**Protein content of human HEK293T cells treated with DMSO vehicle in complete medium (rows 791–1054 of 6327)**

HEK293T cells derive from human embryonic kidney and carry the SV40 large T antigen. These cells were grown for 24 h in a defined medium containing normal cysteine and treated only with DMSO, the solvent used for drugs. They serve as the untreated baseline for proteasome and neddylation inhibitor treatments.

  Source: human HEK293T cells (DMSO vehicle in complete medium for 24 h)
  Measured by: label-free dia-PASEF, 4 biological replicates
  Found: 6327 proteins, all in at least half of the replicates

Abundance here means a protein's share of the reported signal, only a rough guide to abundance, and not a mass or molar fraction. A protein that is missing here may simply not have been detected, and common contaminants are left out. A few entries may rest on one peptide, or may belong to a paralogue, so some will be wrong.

| Gene name | Accession | Description | Share (%) |
| --- | --- | --- | --- |
| YWHAH | Q04917 | 14-3-3 protein eta | 0.02 |
| PRDX6 | P30041 | Peroxiredoxin-6 | 0.02 |
| VDAC1 | P21796 | Non-selective voltage-gated ion channel VDAC1 | 0.02 |
| CLINT1 | Q14677 | Clathrin interactor 1 | 0.02 |
| PAIP2 | Q9BPZ3 | Polyadenylate-binding protein-interacting protein 2 | 0.02 |
| EPB41 | P11171 | Protein 4.1 | 0.02 |
| PDLIM5 | Q96HC4 | PDZ and LIM domain protein 5 | 0.02 |
| SP1 | P08047 | Transcription factor Sp1 | 0.02 |
| PSPC1 | Q8WXF1 | Paraspeckle component 1 | 0.02 |
| SNRNP27 | Q8WVK2 | U4/U6.U5 small nuclear ribonucleoprotein 27 kDa protein | 0.02 |
| CCT8 | P50990 | T-complex protein 1 subunit theta | 0.02 |
| MAP7 | Q14244 | Ensconsin | 0.02 |
| SNRPA | P09012 | U1 small nuclear ribonucleoprotein A | 0.02 |
| PNN | Q9H307 | Pinin | 0.02 |
| CTCF | P49711 | Transcriptional repressor CTCF | 0.02 |
| ZC3H11A | O75152 | Zinc finger CCCH domain-containing protein 11A | 0.02 |
| GRIPAP1 | Q4V328 | GRIP1-associated protein 1 | 0.02 |
| NOP2 | P46087 | 28S rRNA (cytosine(4447)-C(5))-methyltransferase | 0.02 |
| RPL6 | Q02878 | Large ribosomal subunit protein eL6 | 0.019 |
| SURF6 | O75683 | Surfeit locus protein 6 | 0.019 |
| MEPCE | Q7L2J0 | 7SK snRNA methylphosphate capping enzyme | 0.019 |
| RPS15 | P62841 | Small ribosomal subunit protein uS19 | 0.019 |
| LSM4 | Q9Y4Z0 | U6 snRNA-associated Sm-like protein LSm4 | 0.019 |
| EIF4A1 | P60842 | Eukaryotic initiation factor 4A-I | 0.019 |
| CCDC6 | Q16204 | Coiled-coil domain-containing protein 6 | 0.019 |
| DCTN5 | Q9BTE1 | Dynactin subunit 5 | 0.019 |
| GPATCH4 | Q5T3I0 | G patch domain-containing protein 4 | 0.019 |
| TOX4 | O94842 | TOX high mobility group box family member 4 | 0.019 |
| RPS5 | P46782 | Small ribosomal subunit protein uS7 | 0.019 |
| NOL12 | Q9UGY1 | Nucleolar protein 12 | 0.019 |
| PINX1 | Q96BK5 | PIN2/TERF1-interacting telomerase inhibitor 1 | 0.019 |
| EPB41L2 | O43491 | Band 4.1-like protein 2 | 0.019 |
| PAPOLA | P51003 | Poly(A) polymerase alpha | 0.019 |
| DDX3X | O00571 | ATP-dependent RNA helicase DDX3X | 0.019 |
| RPS7 | P62081 | Small ribosomal subunit protein eS7 | 0.019 |
| RPS18 | P62269 | Small ribosomal subunit protein uS13 | 0.019 |
| MRGBP | Q9NV56 | MRG/MORF4L-binding protein | 0.019 |
| DCAF16 | Q9NXF7 | DDB1- and CUL4-associated factor 16 | 0.019 |
| CADM1 | Q9BY67 | Cell adhesion molecule 1 | 0.019 |
| PPFIBP1 | Q86W92 | Liprin-beta-1 | 0.019 |
| HPRT1 | P00492 | Hypoxanthine-guanine phosphoribosyltransferase | 0.018 |
| MDH1 | P40925 | Malate dehydrogenase, cytoplasmic | 0.018 |
| MED19 | A0JLT2 | Mediator of RNA polymerase II transcription subunit 19 | 0.018 |
| BSG | P35613 | Basigin | 0.018 |
| TCEAL4 | Q96EI5 | Transcription elongation factor A protein-like 4 | 0.018 |
| PCNA | P12004 | Proliferating cell nuclear antigen | 0.018 |
| RNASET2 | O00584 | Ribonuclease T2 | 0.018 |
| ATP5F1A | P25705 | ATP synthase F(1) complex subunit alpha, mitochondrial | 0.018 |
| NRGN | Q92686 | Neurogranin | 0.018 |
| TINF2 | Q9BSI4 | TERF1-interacting nuclear factor 2 | 0.018 |
| POLR2J3 | Q9H1A7 | DNA-directed RNA polymerase II subunit RPB11-b2 | 0.018 |
| C19orf53 | Q9UNZ5 | Leydig cell tumor 10 kDa protein homolog | 0.018 |
| RPL35 | P42766 | Large ribosomal subunit protein uL29 | 0.018 |
| LCOR | Q96JN0 | Ligand-dependent corepressor | 0.018 |
| MCM3 | P25205 | DNA replication licensing factor MCM3 | 0.018 |
| EEF1G | P26641 | Elongation factor 1-gamma | 0.018 |
| DNTTIP2 | Q5QJE6 | Deoxynucleotidyltransferase terminal-interacting protein 2 | 0.018 |
| ASRGL1 | Q7L266 | Isoaspartyl peptidase/L-asparaginase | 0.018 |
| SELENOF | O60613 | Selenoprotein F | 0.018 |
| GART | P22102 | Trifunctional purine biosynthetic protein adenosine-3 | 0.018 |
| ANXA5 | P08758 | Annexin A5 | 0.018 |
| AKAP8 | O43823 | A-kinase anchor protein 8 | 0.018 |
| SNAPIN | O95295 | SNARE-associated protein Snapin | 0.018 |
| MED4 | Q9NPJ6 | Mediator of RNA polymerase II transcription subunit 4 | 0.018 |
| LMNB2 | Q03252 | Lamin-B2 | 0.018 |
| RPS4X | P62701 | Small ribosomal subunit protein eS4, X isoform | 0.018 |
| SPEN | Q96T58 | Msx2-interacting protein | 0.018 |
| HNRNPR | O43390 | Heterogeneous nuclear ribonucleoprotein R | 0.018 |
| SGTB | Q96EQ0 | Small glutamine-rich tetratricopeptide repeat-containing protein beta | 0.018 |
| KPNB1 | Q14974 | Importin subunit beta-1 | 0.018 |
| NFYA | P23511 | Nuclear transcription factor Y subunit alpha | 0.018 |
| EAPP | Q56P03 | E2F-associated phosphoprotein | 0.018 |
| BCAP31 | P51572 | B-cell receptor-associated protein 31 | 0.018 |
| ADAR | P55265 | Double-stranded RNA-specific adenosine deaminase | 0.018 |
| OPTN | Q96CV9 | Optineurin | 0.018 |
| USP10 | Q14694 | Ubiquitin carboxyl-terminal hydrolase 10 | 0.018 |
| SPAG9 | O60271 | C-Jun-amino-terminal kinase-interacting protein 4 | 0.018 |
| PPP4R2 | Q9NY27 | Serine/threonine-protein phosphatase 4 regulatory subunit 2 | 0.018 |
| KIAA1143 | Q96AT1 | Uncharacterized protein KIAA1143 | 0.018 |
| YLPM1 | P49750 | YLP motif-containing protein 1 | 0.018 |
| PABPC4 | Q13310 | Polyadenylate-binding protein 4 | 0.018 |
| RACK1 | P63244 | Small ribosomal subunit protein RACK1 | 0.017 |
| CD2AP | Q9Y5K6 | CD2-associated protein | 0.017 |
| SSU72 | Q9NP77 | RNA polymerase II subunit A C-terminal domain phosphatase SSU72 | 0.017 |
| SLBP | Q14493 | Histone RNA hairpin-binding protein | 0.017 |
| PATJ | Q8NI35 | InaD-like protein | 0.017 |
| PRPF40A | O75400 | Pre-mRNA-processing factor 40 homolog A | 0.017 |
| NUCB1 | Q02818 | Nucleobindin-1 | 0.017 |
| CCT2 | P78371 | T-complex protein 1 subunit beta | 0.017 |
| FNBP4 | Q8N3X1 | Formin-binding protein 4 | 0.017 |
| FKBP2 | P26885 | Peptidyl-prolyl cis-trans isomerase FKBP2 | 0.017 |
| NOP56 | O00567 | Nucleolar protein 56 | 0.017 |
| UBXN7 | O94888 | UBX domain-containing protein 7 | 0.017 |
| COIL | P38432 | Coilin | 0.017 |
| ARID1A | O14497 | AT-rich interactive domain-containing protein 1A | 0.017 |
| GCFC2 | P16383 | Intron Large complex component GCFC2 | 0.017 |
| SFSWAP | Q12872 | Splicing factor, suppressor of white-apricot homolog | 0.017 |
| MIEN1 | Q9BRT3 | Migration and invasion enhancer 1 | 0.017 |
| ARK2N | Q96B23 | Protein ARK2N | 0.017 |
| MRFAP1 | Q9Y605 | MORF4 family-associated protein 1 | 0.017 |
| WBP4 | O75554 | WW domain-binding protein 4 | 0.017 |
| LBR | Q14739 | Delta(14)-sterol reductase LBR | 0.017 |
| RSRC2 | Q7L4I2 | Arginine/serine-rich coiled-coil protein 2 | 0.017 |
| KIDINS220 | Q9ULH0 | Kinase D-interacting substrate of 220 kDa | 0.017 |
| FXN | Q16595 | Frataxin, mitochondrial | 0.017 |
| XRCC6 | P12956 | X-ray repair cross-complementing protein 6 | 0.017 |
| ZC3H18 | Q86VM9 | Zinc finger CCCH domain-containing protein 18 | 0.017 |
| ZCCHC8 | Q6NZY4 | Zinc finger CCHC domain-containing protein 8 | 0.017 |
| RBM33 | Q96EV2 | RNA-binding protein 33 | 0.017 |
| RTCB | Q9Y3I0 | RNA-splicing ligase RtcB homolog | 0.017 |
| ESS2 | Q96DF8 | Splicing factor ESS-2 homolog | 0.017 |
| PRRC2B | Q5JSZ5 | Protein PRRC2B | 0.017 |
| MYL1/MYL3 | P05976 | Myosin light chain 1/3, skeletal muscle isoform | 0.017 |
| RANBP3 | Q9H6Z4 | Ran-binding protein 3 | 0.017 |
| SSRP1 | Q08945 | FACT complex subunit SSRP1 | 0.017 |
| RPL26 | P61254 | Large ribosomal subunit protein uL24 | 0.017 |
| DPF2 | Q92785 | Zinc finger protein ubi-d4 | 0.017 |
| EIF4A3 | P38919 | Eukaryotic initiation factor 4A-III | 0.017 |
| AKAP8L | Q9ULX6 | A-kinase anchor protein 8-like | 0.017 |
| LRRFIP2 | Q9Y608 | Leucine-rich repeat flightless-interacting protein 2 | 0.017 |
| H1-0 | P07305 | Histone H1.0 | 0.017 |
| CRIPT | Q9P021 | Cysteine-rich PDZ-binding protein | 0.017 |
| NUP98 | P52948 | Nuclear pore complex protein Nup98-Nup96 | 0.017 |
| VAPB | O95292 | Vesicle-associated membrane protein-associated protein B/C | 0.017 |
| QSER1 | Q2KHR3 | Glutamine and serine-rich protein 1 | 0.017 |
| HAT1 | O14929 | Histone acetyltransferase type B catalytic subunit | 0.017 |
| LARP1 | Q6PKG0 | La-related protein 1 | 0.017 |
| PPP1R14A | Q96A00 | Protein phosphatase 1 regulatory subunit 14A | 0.017 |
| ZNF280C | Q8ND82 | Zinc finger protein 280C | 0.016 |
| NUP214 | P35658 | Nuclear pore complex protein Nup214 | 0.016 |
| NCAPH | Q15003 | Condensin complex subunit 2 | 0.016 |
| RPL3 | P39023 | Large ribosomal subunit protein uL3 | 0.016 |
| PSMF1 | Q92530 | Proteasome inhibitor PI31 subunit | 0.016 |
| DYNC1LI1 | Q9Y6G9 | Cytoplasmic dynein 1 light intermediate chain 1 | 0.016 |
| ERC1 | Q8IUD2 | ELKS/Rab6-interacting/CAST family member 1 | 0.016 |
| ERVK3-1 | B3KNS4 | Endogenous retrovirus group K3 member 1 | 0.016 |
| C9orf85 | Q96MD7 | Uncharacterized protein C9orf85 | 0.016 |
| FHL3 | Q13643 | Four and a half LIM domains protein 3 | 0.016 |
| TPX2 | Q9ULW0 | Targeting protein for Xklp2 | 0.016 |
| DPH3 | Q96FX2 | Diphthamide biosynthesis protein 3 | 0.016 |
| RPLP0 | P05388 | Large ribosomal subunit protein uL10 | 0.016 |
| BIN1 | O00499 | Myc box-dependent-interacting protein 1 | 0.016 |
| PSMB7 | Q99436 | Proteasome subunit beta type-7 | 0.016 |
| CHAF1A | Q13111 | Chromatin assembly factor 1 subunit A | 0.016 |
| RPL15 | P61313 | Large ribosomal subunit protein eL15 | 0.016 |
| SNU13 | P55769 | NHP2-like protein 1 | 0.016 |
| ZC3H8 | Q8N5P1 | Zinc finger CCCH domain-containing protein 8 | 0.016 |
| SRP19 | P09132 | Signal recognition particle 19 kDa protein | 0.016 |
| GSTP1 | P09211 | Glutathione S-transferase P | 0.016 |
| RIF1 | Q5UIP0 | Telomere-associated protein RIF1 | 0.016 |
| SEPTIN9 | Q9UHD8 | Septin-9 | 0.016 |
| PRPF6 | O94906 | Pre-mRNA-processing factor 6 | 0.016 |
| SEC24B | O95487 | Protein transport protein Sec24B | 0.016 |
| COX19 | Q49B96 | Cytochrome c oxidase assembly protein COX19 | 0.016 |
| RBPMS | Q93062 | RNA-binding protein with multiple splicing | 0.016 |
| YARS1 | P54577 | Tyrosine--tRNA ligase, cytoplasmic | 0.016 |
| SYNCRIP | O60506 | Heterogeneous nuclear ribonucleoprotein Q | 0.016 |
| WASHC3 | Q9Y3C0 | WASH complex subunit 3 | 0.016 |
| ISCU | Q9H1K1 | Iron-sulfur cluster assembly enzyme ISCU | 0.016 |
| JADE3 | Q92613 | Protein Jade-3 | 0.016 |
| EIF5A2 | Q9GZV4 | Eukaryotic translation initiation factor 5A-2 | 0.016 |
| ZNF830 | Q96NB3 | Zinc finger protein 830 | 0.016 |
| AFDN | P55196 | Afadin | 0.016 |
| EFHD2 | Q96C19 | EF-hand domain-containing protein D2 | 0.016 |
| IMPDH2 | P12268 | Inosine-5'-monophosphate dehydrogenase 2 | 0.016 |
| WAPL | Q7Z5K2 | Wings apart-like protein homolog | 0.016 |
| RPL30 | P62888 | Large ribosomal subunit protein eL30 | 0.016 |
| DDX39B | Q13838 | Spliceosome RNA helicase DDX39B | 0.016 |
| XRCC5 | P13010 | X-ray repair cross-complementing protein 5 | 0.015 |
| RPS3 | P23396 | Small ribosomal subunit protein uS3 | 0.015 |
| PSMD2 | Q13200 | 26S proteasome non-ATPase regulatory subunit 2 | 0.015 |
| U2SURP | O15042 | U2 snRNP-associated SURP motif-containing protein | 0.015 |
| RPS9 | P46781 | Small ribosomal subunit protein uS4 | 0.015 |
| SLX9 | Q9NSI2 | Ribosome biogenesis protein SLX9 homolog | 0.015 |
| URI1 | O94763 | Unconventional prefoldin RPB5 interactor 1 | 0.015 |
| MRPL32 | Q9BYC8 | Large ribosomal subunit protein bL32m | 0.015 |
| GADD45GIP1 | Q8TAE8 | Large ribosomal subunit protein mL64 | 0.015 |
| UBE2V2 | Q15819 | Ubiquitin-conjugating enzyme E2 variant 2 | 0.015 |
| NAA38 | Q9BRA0 | N-alpha-acetyltransferase 38, NatC auxiliary subunit | 0.015 |
| ZNF629 | Q9UEG4 | Zinc finger protein 629 | 0.015 |
| CAPZA1 | P52907 | F-actin-capping protein subunit alpha-1 | 0.015 |
| SURF2 | Q15527 | Surfeit locus protein 2 | 0.015 |
| EIF3B | P55884 | Eukaryotic translation initiation factor 3 subunit B | 0.015 |
| KNL1 | Q8NG31 | Outer kinetochore KNL1 complex subunit KNL1 | 0.015 |
| WTAP | Q15007 | Pre-mRNA-splicing regulator WTAP | 0.015 |
| KHDRBS1 | Q07666 | KH domain-containing, RNA-binding, signal transduction-associated protein 1 | 0.015 |
| B2M | P61769 | Beta-2-microglobulin | 0.015 |
| PFN2 | P35080 | Profilin-2 | 0.015 |
| PPIL3 | Q9H2H8 | Peptidyl-prolyl cis-trans isomerase-like 3 | 0.015 |
| PDIA4 | P13667 | Protein disulfide-isomerase A4 | 0.015 |
| ACTN4 | O43707 | Alpha-actinin-4 | 0.015 |
| XAB2 | Q9HCS7 | Pre-mRNA-splicing factor SYF1 | 0.015 |
| FAM204A | Q9H8W3 | Protein FAM204A | 0.015 |
| MRPL52 | Q86TS9 | Large ribosomal subunit protein mL52 | 0.015 |
| C1orf174 | Q8IYL3 | UPF0688 protein C1orf174 | 0.015 |
| DSTN | P60981 | Destrin | 0.015 |
| MESD | Q14696 | LRP chaperone MESD | 0.015 |
| PDLIM3 | Q53GG5 | PDZ and LIM domain protein 3 | 0.015 |
| UBA6 | A0AVT1 | Ubiquitin-like modifier-activating enzyme 6 | 0.015 |
| PLS3 | P13797 | Plastin-3 | 0.015 |
| MRPS12 | O15235 | Small ribosomal subunit protein uS12m | 0.015 |
| PPP1R9B | Q96SB3 | Neurabin-2 | 0.015 |
| TSC22D2 | O75157 | TSC22 domain family protein 2 | 0.015 |
| ZC3H14 | Q6PJT7 | Zinc finger CCCH domain-containing protein 14 | 0.015 |
| PLRG1 | O43660 | Pleiotropic regulator 1 | 0.015 |
| SYF2 | O95926 | Pre-mRNA-splicing factor SYF2 | 0.015 |
| DAG1 | Q14118 | Dystroglycan 1 | 0.014 |
| GPATCH8 | Q9UKJ3 | G patch domain-containing protein 8 | 0.014 |
| ORC2 | Q13416 | Origin recognition complex subunit 2 | 0.014 |
| RNPS1 | Q15287 | RNA-binding protein with serine-rich domain 1 | 0.014 |
| U2AF2 | P26368 | Splicing factor U2AF 65 kDa subunit | 0.014 |
| MTA2 | O94776 | Metastasis-associated protein MTA2 | 0.014 |
| PRKAR2A | P13861 | cAMP-dependent protein kinase type II-alpha regulatory subunit | 0.014 |
| ACYP1 | P07311 | Acylphosphatase-1 | 0.014 |
| GRB2 | P62993 | Growth factor receptor-bound protein 2 | 0.014 |
| SFXN1 | Q9H9B4 | Sideroflexin-1 | 0.014 |
| NES | P48681 | Nestin | 0.014 |
| EZR | P15311 | Ezrin | 0.014 |
| GATAD2B | Q8WXI9 | Transcriptional repressor p66-beta | 0.014 |
| CHAMP1 | Q96JM3 | Chromosome alignment-maintaining phosphoprotein 1 | 0.014 |
| LSM12 | Q3MHD2 | Protein LSM12 | 0.014 |
| MIER1 | Q8N108 | Mesoderm induction early response protein 1 | 0.014 |
| SF3A2 | Q15428 | Splicing factor 3A subunit 2 | 0.014 |
| SNCG | O76070 | Gamma-synuclein | 0.014 |
| STAU1 | O95793 | Double-stranded RNA-binding protein Staufen homolog 1 | 0.014 |
| TCP1 | P17987 | T-complex protein 1 subunit alpha | 0.014 |
| STEEP1 | Q9H5V9 | STING ER exit protein | 0.014 |
| TAB2 | Q9NYJ8 | TGF-beta-activated kinase 1 and MAP3K7-binding protein 2 | 0.014 |
| ZWINT | O95229 | Outer kinetochore KNL1 complex subunit ZWINT | 0.014 |
| GSKIP | Q9P0R6 | GSK3B-interacting protein | 0.014 |
| RPRD2 | Q5VT52 | Regulation of nuclear pre-mRNA domain-containing protein 2 | 0.014 |
| RARS1 | P54136 | Arginine--tRNA ligase, cytoplasmic | 0.014 |
| ADRM1 | Q16186 | Proteasomal ubiquitin receptor ADRM1 | 0.014 |
| LARP4 | Q71RC2 | La-related protein 4 | 0.014 |
| UFC1 | Q9Y3C8 | Ubiquitin-fold modifier-conjugating enzyme 1 | 0.014 |
| BOD1 | Q96IK1 | Biorientation of chromosomes in cell division protein 1 | 0.014 |
| AGFG1 | P52594 | Arf-GAP domain and FG repeat-containing protein 1 | 0.014 |
| GINS3 | Q9BRX5 | DNA replication complex GINS protein PSF3 | 0.014 |
| NDUFAF2 | Q8N183 | NADH dehydrogenase [ubiquinone] 1 alpha subcomplex assembly factor 2 | 0.014 |
| RABL6 | Q3YEC7 | Rab-like protein 6 | 0.014 |
| ELOA | Q14241 | Elongin-A | 0.014 |
| MED22 | Q15528 | Mediator of RNA polymerase II transcription subunit 22 | 0.014 |
| ADD1 | P35611 | Alpha-adducin | 0.014 |
| SDHAF4 | Q5VUM1 | Succinate dehydrogenase assembly factor 4, mitochondrial | 0.014 |
| C9orf40 | Q8IXQ3 | Uncharacterized protein C9orf40 | 0.014 |
| RPL11 | P62913 | Large ribosomal subunit protein uL5 | 0.014 |
| ARL3 | P36405 | ADP-ribosylation factor-like protein 3 | 0.014 |
| UQCC2 | Q9BRT2 | Ubiquinol-cytochrome c reductase complex assembly factor 2 | 0.014 |
| NDE1 | Q9NXR1 | Nuclear distribution protein nudE homolog 1 | 0.014 |
| OTUD5 | Q96G74 | OTU domain-containing protein 5 | 0.014 |
| FKBP10 | Q96AY3 | Peptidyl-prolyl cis-trans isomerase FKBP10 | 0.014 |
| WBP2 | Q969T9 | WW domain-binding protein 2 | 0.014 |
| RPS13 | P62277 | Small ribosomal subunit protein uS15 | 0.014 |
| PAK2 | Q13177 | Serine/threonine-protein kinase PAK 2 | 0.014 |
| ZNF326 | Q5BKZ1 | DBIRD complex subunit ZNF326 | 0.014 |
| THOC2 | Q8NI27 | THO complex subunit 2 | 0.014 |
| LETM1 | O95202 | Mitochondrial proton/calcium exchanger protein | 0.014 |
| UBE2A | P49459 | Ubiquitin-conjugating enzyme E2 A | 0.014 |
| CRELD2 | Q6UXH1 | Protein disulfide isomerase CRELD2 | 0.014 |
| SNX9 | Q9Y5X1 | Sorting nexin-9 | 0.014 |
| RNF181 | Q9P0P0 | E3 ubiquitin-protein ligase RNF181 | 0.014 |
| PRDX3 | P30048 | Thioredoxin-dependent peroxide reductase, mitochondrial | 0.014 |
| CCDC32 | Q9BV29 | Coiled-coil domain-containing protein 32 | 0.014 |
| CKAP2 | Q8WWK9 | Cytoskeleton-associated protein 2 | 0.013 |